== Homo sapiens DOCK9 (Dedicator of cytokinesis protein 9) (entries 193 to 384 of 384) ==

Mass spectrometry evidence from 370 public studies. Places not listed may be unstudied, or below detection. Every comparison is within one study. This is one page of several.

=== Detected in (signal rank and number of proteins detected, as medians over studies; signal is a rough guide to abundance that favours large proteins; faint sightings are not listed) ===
* cortical organoids; rank 3600 of 6100 (1 study)
* fibroblasts (Homo sapiens with Murine respirovirus); rank 4000 of 7300 (1 study)
* LS1034 cells; rank 4200 of 7900 (1 study)
* renal proximal tubular epithelial cells; rank 4100 of 7500 (1 study)
* AGS cells; rank 3400 of 5300 (3 studies, 3100 to 5300)
* bone marrow mesenchymal stromal cells; rank 3600 of 5800 (1 study)
* Jurkat cells; rank 4400 of 8400 (3 studies, 3600 to 4700)
* intestinal epithelial cell monolayers; rank 3500 of 5500 (1 study)
* Huh7 cells; rank 4500 of 9000 (4 studies, 2600 to 6100)
* HAP1 cells; rank 4400 of 8600 (3 studies, 3600 to 4900)
* osteoblasts; rank 4000 of 7100 (1 study)
* foreskin fibroblasts; rank 4600 of 9000 (1 study)
* A431 cells; rank 4300 of 8000 (2 studies, 4200 to 4400)
* prostate cancer cells; rank 4800 of 9600 (1 study)
* transplanted colon organoids; rank 4000 of 6700 (1 study)
* brain; rank 3700 of 5700 (2 studies, 3200 to 4200)
* liver metastasis; rank 4100 of 7000 (1 study)
* left atrium; rank 3600 of 5300 (1 study)
* Flp-In T-REx 293 cells; rank 4500 of 8300 (1 study)
* iPSC-derived cardiomyocytes; rank 4600 of 8600 (2 studies, 4100 to 5100)
* metastatic pancreatic ductal adenocarcinoma tumor; rank 4100 of 7000 (1 study)
* SKOV3-IP1 cells; rank 3900 of 6300 (1 study)
* T47D cells; rank 3900 of 6200 (2 studies, 3200 to 4700)
* glioblastoma cells; rank 4700 of 8700 (2 studies, 4400 to 4900)
* A549 cells (Homo sapiens with Influenza B virus); rank 3700 of 5300 (1 study)
* K562 cells; rank 4400 of 7700 (7 studies, 3300 to 5200)
* NCI-H1568 cells; rank 4300 of 7200 (1 study)
* gastric cancer cell lines; rank 4400 of 7500 (1 study)
* SEM cells; rank 4600 of 8100 (1 study)
* BT-549 cells; rank 4300 of 7000 (3 studies, 3300 to 4700)
* JJN-3 cells; rank 4700 of 8400 (1 study)
* HEK293 cells; rank 4400 of 7500 (11 studies, middle half 3600 to 4800)
* SNU-423 cells; rank 4200 of 6600 (1 study)
* colorectal tumor; rank 4600 of 8000 (2 studies, 4000 to 5200)
* PSN1 cells; rank 4900 of 8900 (1 study)
* HMC3 cells; rank 4700 of 8200 (1 study)
* A549-ACE2 cells (Homo sapiens with Severe acute respiratory syndrome coronavirus 2); rank 4100 of 6300 (1 study)
* synovial fibroblasts; rank 4000 of 6000 (1 study)
* pericytes; rank 4200 of 6500 (1 study)
* A375 cells; rank 4800 of 8600 (2 studies, 4800 to 4900)
* VCaP cells; rank 4400 of 7100 (1 study)
* KM12SM cells; rank 4300 of 6700 (1 study)
* A549-ACE2 cells; rank 4200 of 6300 (1 study)
* U2OS cells; rank 4800 of 8300 (2 studies, 4300 to 5400)
* RKO cells; rank 4400 of 7000 (1 study)
* osteosarcoma cells; rank 4500 of 7100 (1 study)
* QBI-293 cells; rank 4500 of 7000 (1 study)
* OV81.2 cells; rank 4600 of 7200 (1 study)
* LNCaP cells; rank 4300 of 6300 (1 study)
* SW620 cells; rank 4500 of 6800 (3 studies, 3900 to 4500)
* breast; rank 4700 of 7300 (1 study)
* valve interstitial cells; rank 4800 of 7600 (1 study)
* KM12C cells; rank 4500 of 6800 (1 study)
* OECM-1 cells; rank 4500 of 6700 (1 study)
* hepatic stellate cells; rank 4400 of 6400 (1 study)
* embryonic stem cells; rank 5300 of 9000 (3 studies, 4500 to 6000)
* iPSC-derived retinal pigment epithelium; rank 4800 of 7600 (1 study)
* MCF7 cells; rank 4600 of 6900 (7 studies, 1000 to 5900)
* OCI-Ly1 cells; rank 5000 of 7900 (1 study)
* PC-3 cells; rank 5100 of 8300 (2 studies, 4300 to 5900)
* exocrine pancreas; rank 4600 of 6700 (1 study)
* HEK293T cells; rank 5100 of 8100 (9 studies, middle half 4200 to 5300)
* retinal pigment epithelium; rank 4800 of 7100 (1 study)
* SH-SY5Y cells; rank 5200 of 8400 (7 studies, 3200 to 5600)
* Hep3B2.1-7 cells; rank 4600 of 6600 (1 study)
* 22Rv1 cells; rank 4900 of 7300 (1 study)
* Calu-3 cells (Homo sapiens with Severe acute respiratory syndrome coronavirus 2); rank 4900 of 7400 (3 studies, 2000 to 5300)
* A-498 cells; rank 4900 of 7400 (1 study)
* LP-1 cells; rank 5200 of 8100 (1 study)
* pancreatic islets; rank 4800 of 6900 (1 study)
* MIA PaCa-2 cells; rank 5400 of 8600 (1 study)
* MCF7 and T47D cells; rank 5100 of 7400 (1 study)
* T-REx-293 cells; rank 5600 of 8900 (1 study)
* lymphoma cell lines; rank 5700 of 9100 (1 study)
* SK-MEL-2 cells; rank 5400 of 8000 (1 study)
* SK-MEL-147 cells; rank 5600 of 8000 (1 study)
* HEK293 Flp-In cells; rank 5800 of 8400 (1 study)

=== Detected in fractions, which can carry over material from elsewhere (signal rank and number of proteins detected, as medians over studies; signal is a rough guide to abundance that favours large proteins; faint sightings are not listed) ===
* SW480 cells, extracellular vesicles; rank 110 of 1600 (2 studies, 89 to 120)
* plasma cells, cell surface; rank 440 of 3500 (1 study)
* HT-1197 cells, amyloid fraction; rank 370 of 1500 (1 study)
* angular gyrus, sarkosyl-insoluble fraction; rank 940 of 7500 (1 study)
* cerebral cortex, microvessels; rank 930 of 6100 (1 study)
* spinal cord, synaptoneurosomes; rank 890 of 5500 (1 study)
* nasal epithelial cells, mucus; rank 910 of 4000 (1 study)
* bronchial epithelial cells, mucus; rank 980 of 4000 (1 study)
* A549 cells, early endosomes (Homo sapiens with Influenza A virus); rank 1500 of 7400 (1 study)
* LAPC-4 cells, extracellular vesicles; rank 1600 of 5600 (1 study)

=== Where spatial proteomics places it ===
* plasma membrane; HEK293 cells
* cytosol; SGBS preadipocytes

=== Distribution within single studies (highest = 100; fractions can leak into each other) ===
* pleura cancer cell lines 100, thyroid cancer cells 59, pancreas cancer cell lines 50, large intestine cancer cell lines 40, down to bone cancer cell lines 12
* hCMEC/D3 cells plasma membrane 100, hCMEC/D3 cells crude membranes 51, HBMEC/ciB cells plasma membrane 34, HBMEC/ciB cells crude membranes 32
* HCC1937 cells 100, SK-BR-3 cells 90, HCC1954 cells 68, HCC70 cells 52, down to MCF7 cells 34
* HCC1419 cells 100, HCC1143 cells 69, SUM149PT cells 54, MDA-MB-157 cells 48, down to MCF7 cells 28
* MDA-MB-231 cells 100, MDA-MB-468 cells 87, HCC1937 cells 55, SUM185PE cells 53, down to HCC2157 cells 38
* liver sinusoidal endothelial cells 100, Kupffer cells 7, hepatic stellate cells 2
* HT-29 cells 100, RKO cells 54, induced pluripotent stem cells 51
* embryoid bodies 100, foreskin fibroblasts 49, embryonic stem cells 36
* MOLT-17 cells 100, P12-ICHIKAWA cells 93, TALL-104 cells 90, COG-LL-317 cells 84, down to PEER cells 13
* SU.86.86 cells 100, TT cells 70, COR-L24 cells 63, KYSE-270 cells 27
* HUVEC 100, iPSC-derived endothelial cells 50, induced pluripotent stem cells 5
* CAL-33 cells 100, Jurkat cells 30, HEK293T cells 29, SK-N-AS cells 27
* HCT116 cells 100, RPE1 cells 64, HEK293T cells 48, U2OS cells 27
* HuH-1 cells 100, Hep3B cells 87, HepG2 cells 54, PLC/PRF/5 cells 53, down to HLE cells 15
* LPS141 cells 100, A431 cells 27, SK-MEL-2 cells 16, NCI-H1975 cells 13, down to NCI-H2030 cells 8
* SW1990 cells 100, HPAC cells 98, AsPC-1 cells 67, Panc 10.05 cells 20, down to PANC-1 cells 1
* fractions of MDA-MB-231 cells: blebbisomes 100, motile vesicles 86, small extracellular vesicles 73, large extracellular vesicles 44

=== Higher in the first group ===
* 10-week cortical organoids differentiated from human induced pluripotent stem cells vs human induced pluripotent stem cells (UCLiOO017-A-1 line); cortical organoids (BrainPhys medium) vs undifferentiated iPSCs: 1.9x (n=3)
* embryoid bodies differentiated from human H9 embryonic stem cells vs human H9 embryonic stem cells; embryoid body differentiation vs undifferentiated stem cells: 1.7x (n=3)
* embryoid bodies differentiated from human HS980 embryonic stem cells vs human HS980 embryonic stem cells; embryoid body differentiation vs undifferentiated stem cells: 2.7x (n=3)
* extracellular vesicles from human HEK-293T cells; TSPAN2 overexpression vs CD63 overexpression: 1.6x (n=3)
* human IMR90 lung fibroblasts; replicative senescent vs proliferative cells: 2.1x (n=4)
* human IMR90 lung fibroblasts; replicative senescence vs proliferative: 1.7x (n=4)
* human IMR90 lung fibroblasts; replicative senescence vs proliferative, both treated with 8 uM Bortezomib for 4 h: 2x (n=4)
* human iPSC-derived endothelial cells vs human induced pluripotent stem cells; iPSC-derived endothelial cells (day 21) vs undifferentiated iPSCs: 9.6x (n=3)
* human induced pluripotent stem cells differentiated into keratinocytes in culture; day 17 of differentiation vs day 0: 7.6x (n=5)
* human LX2 hepatic stellate cells; A-83-01 vs no inhibitor, both with TGFb: 1.5x (n=3)
* human MCF10A cells; TGF-β1 (10 days) vs untreated: 1.3x (n=2)
* human MCF7 breast cancer cells; tamoxifen-resistant (TAMR) vs parental, both serum-starved and unstimulated: 1.8x (n=3)
* human MCF7 breast cancer cells; long-term estrogen-deprived (LTED) cells in their own estrogen-free medium vs parental cells in normal medium: 1.5x (n=3)
* human MCF7 breast cancer cells; tamoxifen-resistant (TAMR) cells with 4-hydroxytamoxifen vs parental cells in normal medium: 2.4x (n=3)
* human MDA-MB-231 breast cancer cells; palbociclib (7 days) vs DMSO, in serum-containing medium: 1.5x (n=2)
* human MDA-MB-231 triple-negative breast cancer cells; radioresistant vs parental (radiosensitive): 1.8x (n=3)
* human RPTEC/TERT1 renal proximal tubular epithelial cells; FLCN knockout vs FLCN wild-type: quantified only in FLCN knockout (n=3)
* human SH-SY5Y neuroblastoma cells; retinoic acid then retinoic acid plus TPA in 3% FBS for 6 days vs undifferentiated: 1.6x (n=3)
* human SK-MEL-239 BRAF V600E melanoma cells; KSR1 knockout vs parental: 3x (n=3)
* human SUM159 breast cancer cells; MZ1-resistant vs parental: 3.3x (n=4)
* human U1 promonocytic cells latently infected with HIV-1; prostratin vs untreated: 1.7x (n=3)

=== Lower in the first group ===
* adrenal gland tissue from children; adrenocortical tumour vs normal adrenal tissue: 1.7x (n=32)
* primary B cells isolated from human peripheral blood and cultured; EBV infection (4 days) vs uninfected: 1.5x (n=3)
* primary B cells isolated from human peripheral blood and cultured; EBV infection (7 days) vs uninfected: 1.5x (n=3)
* primary B cells isolated from human peripheral blood and cultured; EBV infection (28 days) vs uninfected: 1.6x (n=3)
* human BxPC-3 pancreatic ductal adenocarcinoma cells; RS-35d (20 µM, 24 h) vs DMSO vehicle: 3.4x (n=3)
* adipocytes differentiated in culture from stromal vascular fraction cells of human subcutaneous adipose tissue; rosiglitazone vs solvent control: 2.9x (n=7)
* human HT-29 colorectal adenocarcinoma cells; 25 µM mitragynine (24 h) vs DMSO vehicle: quantified only in vehicle control (n=5)
* human HT-29 colorectal adenocarcinoma cells; 50 µM mitragynine (24 h) vs DMSO vehicle: quantified only in vehicle control (n=5)
* H9 human embryonic stem cells differentiating into induced neurons by NGN2 induction; day 6 vs day 0 of neuronal differentiation: 1.6x (n=2)
* H9 human embryonic stem cells differentiating into induced neurons by NGN2 induction; day 8 vs day 0 of neuronal differentiation: 2.8x (n=2)
* H9 human embryonic stem cells differentiating into induced neurons by NGN2 induction; day 10 vs day 0 of neuronal differentiation: 3.1x (n=2)
* H9 human embryonic stem cells differentiating into induced neurons by NGN2 induction; day 12 vs day 0 of neuronal differentiation: 3x (n=2)
* human iPSC-derived cardiomyocytes; day 60 vs day 5 of maturation, cTnC D65A mutant: 2.4x (n=3)
* human jejunal enteroids derived from adult stem cells; basal-out suspension culture vs Matrigel culture, both in differentiation medium for 6 days: 4.1x (n=4)
* human jejunal enteroids derived from adult stem cells; apical-out suspension culture vs Matrigel culture, both in differentiation medium for 6 days: 4.2x (n=4)
* human K029A melanoma cells; chronic BRAF-inhibitor resistant vs parental, both DMSO-treated: 4.2x (n=3)
* lung tissue of non-small cell lung cancer patients; lung tumor vs normal tumor-adjacent tissue: 2.3x (n=25)
* human MDA-MB-231 breast cancer cells; actinomycin D (18 h) vs untreated: 2.2x (n=5)
* human MDA-MB-231 breast cancer cells; CX-5461 (18 h) vs untreated: 1.7x (n=5)
* human OV231 ovarian cancer cells; wheldone (1 µM, 24 h) vs DMSO: 1.8x (n=3)
* human SH-SY5Y neuroblastoma cells; differentiation for 10 days vs undifferentiated, wild type: 1.8x (n=3)
* human SW620 colorectal adenocarcinoma cells vs human SW480 colorectal adenocarcinoma cells; SW620 vs SW480 cells: 1.5x (n=3)
* in vitro stimulated primary human T cells; chronic vs acute stimulation at day 8: 3.7x (n=3)

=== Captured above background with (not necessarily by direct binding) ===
* streptavidin pull-downs of biotinylated proteins from CD9-knockout human A549 lung epithelial cells; CD9-TurboID vs cytosolic TurboID, 30 min biotin: quantified only in CD9 uninfected 30 min (n=3)
* streptavidin pull-downs of biotinylated proteins from CD9-knockout human A549 lung epithelial cells; CD9-TurboID vs cytosolic TurboID, 60 min biotin: quantified only in CD9 uninfected 60 min (n=3)
* streptavidin pull-downs of biotinylated proteins from CD9-knockout human A549 lung epithelial cells; CD9-TurboID vs cytosolic TurboID, 240 min biotin: quantified only in CD9 uninfected 240 min (n=3)
* streptavidin pull-downs of miniTurbo proximity labelling in human Flp-In T-REx 293 cells; LYN-miniTurbo pull-down vs GFP-miniTurbo, both DMSO: 4.9x (n=3)
* streptavidin pull-downs from human HEK293T cells; miniTurbo-CSNK1G1 (30 min biotin) vs miniTurbo-V5 alone (60 min biotin): quantified only in CK1γ1 bait (n=3)

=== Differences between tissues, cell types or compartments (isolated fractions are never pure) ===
* Homo sapiens A549 cells; late vs early endosomes, infected without amphotericin B: 2.4x lower (n=3)
* Homo sapiens CD4+ T cells; nucleus vs cytosol, resting cells: 4.6x higher (n=3)
* Homo sapiens; foreskin fibroblasts vs H9 embryonic stem cells: 1.5x higher (n=3)
* Homo sapiens; foreskin fibroblasts vs HS980 embryonic stem cells: 1.4x higher (n=3)
* Homo sapiens plasma membrane; HBMEC/ciB vs hCMEC/D3 plasma membrane: 2.9x lower (n=3)
* Homo sapiens hCMEC/D3 cells; plasma membrane vs crude membrane in hCMEC/D3 cells: 1.9x higher (n=3)
* Homo sapiens; immortalized HCMEC/D3 cells vs primary HBMVEC: 2.2x lower (n=3)
* Homo sapiens; HT-29 cells vs iPSCs: 1.9x higher (n=3)
* Homo sapiens; HUVECs vs iPSCs: 16x higher (n=3)
* extracellular vesicles from conditioned medium of human Jurkat cells; 100,000 g pellet vs 10,000 g pellet: 1.7x higher (n=3)
* human SW480 colorectal cancer cells; small extracellular vesicles vs cell lysate: 140x higher (n=3)
* human SW480 colorectal cancer cells; large extracellular vesicles vs cell lysate: 97x higher (n=3)
* human SW480 colorectal cancer cells; small membrane-bound remnants vs cell lysate: 22x higher (n=3)
* human SW620 colorectal cancer cells; small extracellular vesicles vs cell lysate: quantified only in SW620 sEV (n=3)
* human SW620 colorectal cancer cells; large extracellular vesicles vs cell lysate: quantified only in SW620 lEV (n=3)
* Homo sapiens trophectoderm stem cells; extracellular vesicles vs whole cell lysate: quantified only in EVs (n=6)
* Homo sapiens; whole adipose tissue vs stromal vascular fraction: 1.8x lower (n=7)

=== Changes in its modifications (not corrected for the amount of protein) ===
* K512 acetylation (Q9BZ29): human HAP1 cells; MS-275 (3 µM, 24 h) vs untreated: 1.9x higher (n=3)
* S1240 phosphorylation (Q9BZ29): human HCT116 cells; Salmonella infection (30 min) vs uninfected: 2.2x lower (n=3)
* S1240 phosphorylation (Q9BZ29): human ML-1 cells; 10% serum (10 min) vs untreated: 19x lower (n=4)
* S1258 phosphorylation (Q9BZ29): human ML-1 cells; 10% serum (10 min) vs untreated: 2.8x higher (n=4)
* S1270 phosphorylation (Q9BZ29): human BL-2 Burkitt lymphoma cells; 30 min anti-IgM stimulation vs unstimulated, both with DMSO solvent: 1.7x higher (n=2)
* S1275 phosphorylation (Q9BZ29): differentiated human SGBS adipocytes at day 12; 2 µM rosiglitazone vs solvent control: 2.6x lower (n=4)
* S1275 phosphorylation (Q9BZ29): differentiated human SGBS adipocytes at day 12 vs human SGBS preadipocytes; differentiated adipocytes (solvent) vs preadipocytes: 3.5x higher (n=4)
* S1774 phosphorylation (Q9BZ29): human OVCAR5 ovarian cancer cells; cisplatin for 24 h vs untreated, V5-CT45 cells: 6.7x lower (n=4)
* S21 phosphorylation (Q9BZ29): human coronary artery endothelial cells in culture; VEGFA (5 min) vs untreated: quantified only in VEGFA 5 min (n=4)
* S21 phosphorylation (Q9BZ29): human coronary artery endothelial cells in culture; VEGFA (15 min) vs untreated: quantified only in VEGFA 15 min (n=4)
* S21 phosphorylation (Q9BZ29): human D425 medulloblastoma cells; bFGF (50 ng/ml, 5 min) vs PBS, both with DMSO pretreatment: 1.3x higher (n=3)
* S21 phosphorylation (Q9BZ29): human SW-480 colorectal adenocarcinoma cells; LB-100 (4 µM, 12 h) vs untreated: 3.9x higher (n=4)
* S32 phosphorylation (Q9BZ29): human D425 medulloblastoma cells; Prostetin (250 nM, 1 h) vs DMSO, both stimulated with bFGF: 1.5x higher (n=3)
* S927 phosphorylation (Q9BZ29): human PANC-1 pancreatic carcinoma cells; vvDD-IL2 vaccinia virus infection vs mock: 2.1x lower (n=4)
* S927 phosphorylation (Q9BZ29): human pluripotent stem cells differentiating into cerebral organoids; 4 days vs 0 min of differentiation: 1.7x lower (n=4)
* S927 phosphorylation (Q9BZ29): human pluripotent stem cells differentiating into cerebral organoids; 8 days vs 0 min of differentiation: 1.3x lower (n=4)
* T1211 phosphorylation (Q9BZ29): human A549 cells; HBSS starvation (1 h) vs fed DMEM: 3.2x lower (n=6)
* T1211 phosphorylation (Q9BZ29): human BL-2 Burkitt lymphoma cells; 30 min anti-IgM stimulation vs unstimulated, both with DMSO solvent: 1.5x lower (n=2)
* T1211 phosphorylation (Q9BZ29): human PANC-1 pancreatic carcinoma cells; vvDD-IL2 vaccinia virus infection vs mock: 1.6x lower (n=4)
* Y1237 phosphorylation (Q9BZ29): human DLD-1 cells; 10% serum (10 min) vs untreated: 20x higher (n=4)